# NT5DC1 (5'-nucleotidase domain containing 1), Equus caballus

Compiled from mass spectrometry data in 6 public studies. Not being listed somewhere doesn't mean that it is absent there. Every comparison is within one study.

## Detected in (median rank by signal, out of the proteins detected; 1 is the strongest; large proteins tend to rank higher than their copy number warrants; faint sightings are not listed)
- left ventricle; rank 960 of 3600 (2 studies, 630 to 1300)
- left atrium; rank 1200 of 3100 (3 studies, 990 to 1600)
- right ventricle; rank 1400 of 4600 (1 study)
- right atrium; rank 1300 of 3900 (2 studies, 920 to 1700)
- myofibroblasts; rank 1600 of 3200 (1 study)
- articular cartilage; rank 2100 of 3000 (1 study)
- common digital extensor tendon; rank 2500 of 3800 (1 study)
- superficial digital flexor tendon; rank 2800 of 4600 (1 study)
- deep digital flexor tendon; rank 2700 of 3900 (1 study)